## Homo sapiens CD69 Early activation antigen CD69

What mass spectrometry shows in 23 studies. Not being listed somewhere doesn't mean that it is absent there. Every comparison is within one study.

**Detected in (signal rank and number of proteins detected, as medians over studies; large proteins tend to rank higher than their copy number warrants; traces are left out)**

- T cells  rank 1700 of 3900 (2 studies, 870 to 2600)
- CD4+ T cells  rank 3100 of 7700 (1 study)
- Kasumi-1 cells  rank 2500 of 4500 (1 study)
- blood platelets  rank 2200 of 3700 (2 studies, 1600 to 2900)
- OCI-AML2 cells  rank 2800 of 4400 (2 studies, 1600 to 4000)
- U937 cells  rank 3700 of 7300 (1 study)
- KG-1a cells  rank 3400 of 6000 (1 study)
- K562 cells  rank 4600 of 7100 (2 studies, 4500 to 4700)
- placenta barrier model  rank 4900 of 7000 (1 study)
- KBM-7 cells  rank 5200 of 7500 (1 study)

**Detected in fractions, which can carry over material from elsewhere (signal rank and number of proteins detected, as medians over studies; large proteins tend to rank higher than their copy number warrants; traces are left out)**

- myeloma plasma cells, cell surface  rank 70 of 2000 (1 study)
- natural killer cells, extracellular vesicles  rank 180 of 700 (1 study)

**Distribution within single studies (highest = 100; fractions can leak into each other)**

- TALL-104 cells 100, COG-LL-356h cells 47, LC4-1 cells 44, PF-382 cells 43, down to ALL-SIL cells 2

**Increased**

- primary B cells isolated from human peripheral blood and cultured | EBV infection (2 days) vs uninfected | 3x (n=3)
- primary chronic lymphocytic leukemia B cells from peripheral blood of patients, cultured ex vivo | 7 h after BCR stimulation vs before stimulation | quantified only in 7 h (n=6)
- primary chronic lymphocytic leukemia B cells from peripheral blood of patients, cultured ex vivo | 12 h after BCR stimulation vs before stimulation | quantified only in 12 h (n=6)
- human K562 leukemia cells | CDS2 knockout vs control sgRNA | 2.5x (n=4)
- human K562 chronic myeloid leukemia cells and their imatinib-resistant derivative ImR | imatinib-resistant ImR vs parental K562, both drug-free | 1.4x (n=4)
- cell surface-enriched proteins from primary human pan-monocytes cultured overnight | IFNα2a vs untreated | 4.2x (n=2)
- in vitro polarized macrophages derived from blood monocytes of healthy donors | M1 polarization (LPS + IFN-gamma) vs M2 polarization (IL-4 + IL-13) | quantified only in M1 macrophages (n=3)
- trophoblast organoids derived from human trophoblast stem cells | BAP1 overexpression vs control | 2.9x (n=3)
- human U1 promonocytic cells latently infected with HIV-1 | prostratin vs untreated | 1.5x (n=3)
- human U1 promonocytic cells latently infected with HIV-1 | DON plus prostratin vs untreated | 1.3x (n=3)
- human U937 promonocytic cells | prostratin vs untreated | 1.4x (n=3)

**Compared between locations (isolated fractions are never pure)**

- extracellular vesicles from conditioned medium of human Jurkat cells | 100,000 g pellet vs 10,000 g pellet | 5.3x higher (n=3)